## DES (Desmin), Bos taurus

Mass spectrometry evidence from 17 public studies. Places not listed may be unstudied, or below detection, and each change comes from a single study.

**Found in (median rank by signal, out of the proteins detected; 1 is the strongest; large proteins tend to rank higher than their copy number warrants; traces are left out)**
  skeletal muscle [#43 of 580 (2 studies, 41 to 45)]
  longissimus thoracis muscle [#56 of 600 (1 study)]
  myoblasts [#170 of 4800 (1 study)]
  testis [#210 of 4400 (1 study)]
  corpus luteum [#130 of 1700 (1 study)]
  kidney [#360 of 5200 (1 study)]
  arcuate nucleus [#340 of 4300 (1 study)]
  granulosa cells [#410 of 4100 (1 study)]
  foodcrust [#110 of 230 (1 study)]
  rumen epithelium [#480 of 3000 (1 study)]
  rumen wall [#260 of 560 (1 study)]
  soft palate epithelial cells (Bos taurus with Foot-and-mouth disease virus) [#730 of 2400 (1 study)]
  anterior pituitary [#940 of 3800 (1 study)]
  endometrial epithelial cells [#880 of 1700 (1 study)]

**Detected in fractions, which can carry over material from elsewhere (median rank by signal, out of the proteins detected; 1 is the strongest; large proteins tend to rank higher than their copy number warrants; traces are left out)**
  oviduct, decellularized extracellular matrix [#1 of 2500 (1 study)]
  ovarian medulla, decellularized extracellular matrix [#13 of 2200 (1 study)]
  endometrium, decellularized extracellular matrix [#18 of 1900 (1 study)]
  ovarian cortex, decellularized extracellular matrix [#34 of 1900 (1 study)]
  heart, mitochondria [#150 of 3500 (1 study)]

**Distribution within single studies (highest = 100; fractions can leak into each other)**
  oviduct decellularized extracellular matrix 100, ovarian medulla decellularized extracellular matrix 9, endometrium decellularized extracellular matrix 3, ovarian cortex decellularized extracellular matrix 2

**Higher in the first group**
  corpus luteum of German Fleckvieh dairy cows; estrous cycle day >18 vs day 13-17 (regression): 3.4× (n=8)
  primary bovine myoblast lines derived from skeletal muscle and expanded in culture; conventional differentiation medium vs undifferentiated myoblasts in myoblast medium: 4.7× (n=2)

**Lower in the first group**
  anterior pituitary gland of 21-week-old Angus heifer calves; high plane of nutrition vs moderate plane of nutrition: 1.7× (n=12)

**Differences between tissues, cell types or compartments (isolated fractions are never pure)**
  Bos taurus decellularized extracellular matrix; endometrium vs oviduct: 31× lower (n=10)
  Bos taurus decellularized extracellular matrix; ovarian cortex vs ovarian medulla: 3.5× lower (n=10)